TUBB4A – Tubulin beta chain, Felis catus [A0A5F5Y267]

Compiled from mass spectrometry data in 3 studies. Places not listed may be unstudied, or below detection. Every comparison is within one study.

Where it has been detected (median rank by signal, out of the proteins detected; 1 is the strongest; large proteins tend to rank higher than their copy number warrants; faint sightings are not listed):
brain; no. 7 of 1300 (1 study)
oocytes; no. 45 of 3200 (1 study)
adipose tissue; no. 17 of 350 (1 study)
connective tissue; no. 41 of 1800 (1 study)
skeletal muscle; no. 46 of 2100 (1 study)